**KLHL4, Kelch-like protein 4 in Homo sapiens [Q9C0H6]**

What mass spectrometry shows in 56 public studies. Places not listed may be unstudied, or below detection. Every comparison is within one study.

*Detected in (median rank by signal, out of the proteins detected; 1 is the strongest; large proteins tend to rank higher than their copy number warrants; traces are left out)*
- lung microvascular endothelial cells | rank 1300 of 4600 (1 study)
- dermal microvascular endothelial cells | rank 1700 of 6500 (1 study)
- granulosa cells | rank 1400 of 4000 (4 studies, 680 to 1400)
- 2-cell embryo | rank 2100 of 6100 (1 study)
- GSC456 glioblastoma stem cells | rank 2600 of 7000 (1 study)
- blastocyst | rank 2400 of 5800 (1 study)
- iPSC-derived astrocytes (Homo sapiens with JC polyomavirus) | rank 2900 of 7600 (1 study)
- coronary artery endothelial cells | rank 2300 of 4800 (2 studies, 2000 to 2600)
- LM2 cells | rank 3000 of 7400 (1 study)
- EBC-1 cells | rank 3000 of 7100 (1 study)
- iPSC-derived endothelial cells | rank 3100 of 6700 (1 study)
- kidney endothelial cells | rank 3600 of 8500 (1 study)
- aortic endothelial cells | rank 3700 of 8600 (1 study)
- lung endothelial cells | rank 3800 of 8500 (1 study)
- cardiac endothelial cells | rank 3800 of 8400 (1 study)
- HUVEC | rank 3600 of 7500 (4 studies, 2900 to 6500)
- liver endothelial cells | rank 3800 of 8400 (1 study)
- germinal vesicle oocytes | rank 3200 of 6000 (1 study)
- dermal lymphatic endothelial cells | rank 3000 of 4600 (1 study)
- placenta barrier model | rank 3700 of 7000 (1 study)
- iPSC-derived cardiac cells | rank 3700 of 6800 (1 study)
- endothelial colony forming cells | rank 4100 of 8300 (1 study)
- iPS cells | rank 3000 of 4300 (1 study)
- SNU-423 cells | rank 3700 of 6600 (1 study)
- brain endothelial cells | rank 4200 of 8500 (1 study)
- NCI-H1975 cells | rank 4100 of 7900 (1 study)
- embryonic stem cells | rank 4500 of 9300 (2 studies, 4300 to 4800)
- blood outgrowth endothelial cells | rank 4300 of 8300 (1 study)
- glioma stem cells | rank 4400 of 8500 (2 studies, 3600 to 5100)
- induced pluripotent stem cells | rank 4400 of 8700 (4 studies, 3000 to 5600)
- brain microvascular endothelial cells | rank 4000 of 6500 (2 studies, 3400 to 4600)
- PANC-1 cells | rank 4400 of 7800 (3 studies, 3600 to 5100)
- GAMG cells | rank 4400 of 7400 (1 study)
- umbilical vein endothelial cells | rank 4100 of 6200 (2 studies, 4000 to 4200)
- MRC-5 cells (Homo sapiens with Simian adenovirus Y25 with Severe acute respiratory syndrome coronavirus 2) | rank 4000 of 5900 (1 study)
- THP-1 macrophages | rank 4500 of 7100 (1 study)
- lentoid bodies | rank 5100 of 8700 (1 study)
- THP-1 macrophages (Homo sapiens with Vaccinia virus) | rank 4800 of 7200 (1 study)
- embryoid bodies | rank 5600 of 9500 (1 study)
- MDA-MB-231 cells | rank 5900 of 9300 (5 studies, 3800 to 6400)
- D283 Med cells | rank 6400 of 9600 (1 study)
- foreskin fibroblasts | rank 6300 of 9000 (1 study)

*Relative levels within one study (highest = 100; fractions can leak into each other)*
- HUVEC 100, iPSC-derived endothelial cells 70, induced pluripotent stem cells 13
- NCI-H1975 cells 100, NCI-H2030 cells 37

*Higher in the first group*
- FBL knockdown vs scrambled control, 96 h [cultured human cells]: 1.6-fold (n=3)
- YRDC knockdown vs control knockdown, both in high threonine medium [human GSC456 glioblastoma stem cells]: 1.3-fold (n=4)
- day 7 of neuronal induction vs undifferentiated iPSCs [human iPSC-derived cells carrying doxycycline-inducible NGN2, cultured feeder-free]: 3.2-fold (n=3)
- day 14 of neuronal induction vs undifferentiated iPSCs [human iPSC-derived cells carrying doxycycline-inducible NGN2, cultured feeder-free]: 2.1-fold (n=3)
- iPSC 201B7 vs parental dermal fibroblasts [human induced pluripotent stem cells 201B7 vs human dermal fibroblasts HDF1388 in culture]: quantified only in iPSC (n=3)
- iPSC-derived endothelial cells (day 21) vs undifferentiated iPSCs [human iPSC-derived endothelial cells vs human induced pluripotent stem cells]: 5.1-fold (n=3)
- radioresistant vs parental (radiosensitive) [human MDA-MB-231 triple-negative breast cancer cells]: 3.1-fold (n=3)

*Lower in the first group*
- embryoid body differentiation vs undifferentiated stem cells [embryoid bodies differentiated from human H9 embryonic stem cells vs human H9 embryonic stem cells]: 1.9-fold (n=3)
- embryoid body differentiation vs undifferentiated stem cells [embryoid bodies differentiated from human HS980 embryonic stem cells vs human HS980 embryonic stem cells]: 1.7-fold (n=3)
- 5 µM FRB44 vs untreated [patient-derived GNS166 glioma stem cells cultured as adherent neural stem cell cultures]: 1.9-fold (n=4)
- 5 µM FRB56 vs untreated [patient-derived GNS166 glioma stem cells cultured as adherent neural stem cell cultures]: 2.1-fold (n=4)
- day 2 vs day 0 of neuronal differentiation [H9 human embryonic stem cells differentiating into induced neurons by NGN2 induction]: 1.4-fold (n=2)
- day 4 vs day 0 of neuronal differentiation [H9 human embryonic stem cells differentiating into induced neurons by NGN2 induction]: 2.3-fold (n=2)
- day 6 vs day 0 of neuronal differentiation [H9 human embryonic stem cells differentiating into induced neurons by NGN2 induction]: 3.6-fold (n=2)
- day 8 vs day 0 of neuronal differentiation [H9 human embryonic stem cells differentiating into induced neurons by NGN2 induction]: 6.3-fold (n=2); this study has 2 more such comparisons
- day 17 of differentiation vs day 0 [human induced pluripotent stem cells differentiated into keratinocytes in culture]: quantified only in Day 0 (n=5)
- day 10 of neuronal differentiation vs undifferentiated iPSCs [human KOLF2.1J iPSCs differentiated into neurons in culture]: 1.9-fold (n=5)
- day 5 vs day 0 of doxycycline-induced NGN3 differentiation [human NGN3-inducible iPSC-derived neurons (NGN3m line) differentiated in culture]: quantified only in Day 0 (n=3)
- day 5 vs day 3 of doxycycline-induced NGN3 differentiation [human NGN3-inducible iPSC-derived neurons (NGN3m line) differentiated in culture]: quantified only in Day 3 (n=3)
- RMC-7977 (168 h) vs DMSO [human PANC-1 pancreatic cancer cells]: 3.6-fold (n=3)

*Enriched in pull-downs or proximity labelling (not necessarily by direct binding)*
- 3D spheres enriched for cancer stem cells vs adherent 2D culture [primary high-grade serous ovarian cancer cells derived from patient ascites and cultured ex vivo]: 2.5-fold (n=10)

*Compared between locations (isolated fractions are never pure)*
- foreskin fibroblasts vs H9 embryonic stem cells [Homo sapiens]: 1.9-fold lower (n=3)
- HUVECs vs iPSCs [Homo sapiens]: 5.8-fold higher (n=3)